# Small molecules in whole wild-type zebrafish larvae at 7 days post-fertilization (HILIC, positive ion mode)

Pools of whole wild-type AB zebrafish larvae were collected at 7 days post-fertilization, extracted in cold methanol-water and analysed by hydrophilic interaction chromatography with positive-ion mass spectrometry. Extracts were matched by protein content before analysis. Whole larvae include muscle, nervous tissue, gut and any remaining yolk.

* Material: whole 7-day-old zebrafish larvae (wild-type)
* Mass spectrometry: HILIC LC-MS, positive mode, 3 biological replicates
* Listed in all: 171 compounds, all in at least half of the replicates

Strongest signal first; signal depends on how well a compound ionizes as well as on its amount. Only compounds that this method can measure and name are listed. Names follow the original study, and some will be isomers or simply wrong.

| rank | metabolite |
| --- | --- |
| 1 | Creatine |
| 2 | LPC 16:0 |
| 3 | Betaine |
| 4 | PC 34:1 |
| 5 | N-Acetylaspartic acid |
| 6 | Carnitine |
| 7 | LPC 18:0 |
| 8 | Histidine |
| 9 | PS 40:6 |
| 10 | Taurine |
| 11 | Citric acid or Isocitric acid |
| 12 | Malic acid |
| 13 | Acetylcholine |
| 14 | Lactic acid |
| 15 | Aspartic acid |
| 16 | SM 18:1;O2/16:0 |
| 17 | Glutathione |
| 18 | PC 32:0 |
| 19 | PC 36:5 |
| 20 | PC 36:1 |
| 21 | Phosphoethanolamine |
| 22 | PC 34:2 |
| 23 | CAR 2:0 |
| 24 | PC 36:4 |
| 25 | PC 32:1 |
| 26 | NAD+ |
| 27 | LPC 18:1 |
| 28 | LPC 17:0 |
| 29 | Oxohexanoic acid |
| 30 | Phosphodimethylethanolamine |
| 31 | Glutarylcarnitine |
| 32 | PC 38:5 |
| 33 | Glucose |
| 34 | PC 36:2 |
| 35 | PE 36:1 |
| 36 | Alanine |
| 37 | 2-Oxoglutaric acid |
| 38 | CDP-choline |
| 39 | Asparagine |
| 40 | PE 38:1 |
| 41 | PC 38:4 |
| 42 | Lumichrome |
| 43 | Citramalic acid |
| 44 | Lysine |
| 45 | Sedoheptulose 7-phosphate |
| 46 | LPC 18:2 |
| 47 | Tyrosine |
| 48 | Methyl 4-aminobutyrate |
| 49 | Threonic acid |
| 50 | CAR 16:0 |
| 51 | 4-Guanidinobutanoic acid |
| 52 | Pyruvic acid |
| 53 | Inosine |
| 54 | PE 36:2 |
| 55 | PI 32:0 |
| 56 | Phosphoenolpyruvic acid |
| 57 | PC 40:8 |
| 58 | CAR 18:0 |
| 59 | Tryptophan |
| 60 | Pantothenic acid |
| 61 | PS 40:7 |
| 62 | Pentose 5-phosphate |
| 63 | PC 40:5 |
| 64 | Pentose |
| 65 | ADP |
| 66 | Fructose |
| 67 | Val-Lys |
| 68 | PE 34:1 |
| 69 | 1-Methylhistidine |
| 70 | Aminoadipic acid |
| 71 | Arginyl-alanine |
| 72 | PE 38:5 |
| 73 | AMP |
| 74 | myo-Inositol |
| 75 | PE 38:4 |
| 76 | Pyridoxal |
| 77 | Dimethylglycine |
| 78 | Salicylic acid |
| 79 | NADP+ |
| 80 | SM 18:1;O2/14:0 |
| 81 | GDP-mannose |
| 82 | Glucuronolactone |
| 83 | N-Acetylmethionine |
| 84 | N-Acetylhexosamine phosphate |
| 85 | Acetoacetic acid |
| 86 | N-Undecanoylglycine |
| 87 | Sulfolactic acid |
| 88 | CAR 18:1 |
| 89 | Nicotinamide |
| 90 | Ala-Leu |
| 91 | CMP |
| 92 | PC 32:2 |
| 93 | Gly-Leu |
| 94 | Acetylacrylic acid |
| 95 | 4-Pyridoxic acid |
| 96 | PE 38:3 |
| 97 | Tartaric acid |
| 98 | Ser-Arg |
| 99 | CAR 20:0 |
| 100 | SM 18:1;O2/18:0 |
| 101 | N-Acetylneuraminic acid |
| 102 | Asp-Pro |
| 103 | 2-Oxoadipic acid |
| 104 | Carnitinamide |
| 105 | Glu-Asp |
| 106 | Itaconic acid |
| 107 | PE 34:2 |
| 108 | Trigonelline |
| 109 | PC 40:4 |
| 110 | Acetyl-CoA |
| 111 | Thr-Arg |
| 112 | Hexitol |
| 113 | 3-Methoxytyrosine |
| 114 | Allantoin |
| 115 | Shikimic acid |
| 116 | Glycerophosphoinositol |
| 117 | 4-Hydroxyproline |
| 118 | FA 12:0;O |
| 119 | FA 8:0;O |
| 120 | Acetoin |
| 121 | Glu-Gln |
| 122 | PE 36:3 |
| 123 | N-Acetylalanine |
| 124 | 4-Hydroxyphenylacetic acid |
| 125 | Cytosine |
| 126 | Guanosine |
| 127 | N-alpha-Acetyllysine |
| 128 | Cytidine |
| 129 | Gulonolactone |
| 130 | PE 32:0 |
| 131 | Theanine |
| 132 | FA 10:0;O |
| 133 | Phosphoserine |
| 134 | Deoxyinosine |
| 135 | CAR 16:1 |
| 136 | CAR 17:0 |
| 137 | CAR 14:0 |
| 138 | Butyric acid |
| 139 | 6-Phosphogluconic acid |
| 140 | ADP-ribose |
| 141 | CAR 6:0;OH |
| 142 | Argininosuccinic acid |
| 143 | Sebacic acid |
| 144 | SM 18:1;O2/22:0 |
| 145 | PE 36:6 |
| 146 | Diphthamide |
| 147 | CAR 14:2;OH |
| 148 | CAR 12:0 |
| 149 | Normetanephrine |
| 150 | Nicotinamide mononucleotide |
| 151 | Urocanic acid |
| 152 | GMP |
| 153 | N-Acetylputrescine |
| 154 | CAR 14:1;OH |
| 155 | 5'-Methylthioadenosine |
| 156 | N-Formylmethionine |
| 157 | Cysteinesulfinic acid |
| 158 | 4alpha-Hydroxyformyl-4beta-methyl-5alpha-cholest-8-en-3beta-ol |
| 159 | 2-(3-Carboxy-3-aminopropyl)-L-histidine |
| 160 | Tyr-Arg |
| 161 | Deoxypentose phosphate |
| 162 | Nicotinamide hypoxanthine dinucleotide |
| 163 | 6-Phosphogluconolactone |
| 164 | Glyceraldehyde 3-phosphate |
| 165 | Octenoylglycine |
| 166 | 3-Ureidopropionic acid |
| 167 | dTTP |
| 168 | Thioproline |
| 169 | 5-Hydroxylysine |
| 170 | S-Hexylglutathione |
| 171 | ADP-ribose phosphate |

Creatine, betaine, carnitine, N-acetylaspartic acid and taurine rank near the top alongside choline-containing phospholipids such as LPC 16:0 and PC 34:1, which ionize well in positive mode. The prominence of creatine fits the large share of skeletal muscle in a swimming larva.